## RIOX1 (Bifunctional lysine-specific demethylase and histidyl-hydroxylase), Sus scrofa

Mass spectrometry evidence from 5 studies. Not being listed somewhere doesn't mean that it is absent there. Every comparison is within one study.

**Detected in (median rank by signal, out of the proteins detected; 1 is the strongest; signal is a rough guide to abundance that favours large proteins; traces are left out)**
  granulosa cells [no. 1900 of 3100 (1 study)]
  pancreatic ductal organoids [no. 3300 of 8300 (1 study)]
  pancreas [no. 3600 of 6500 (2 studies, 3200 to 4000)]
  anterior pituitary cells [no. 4400 of 6400 (1 study)]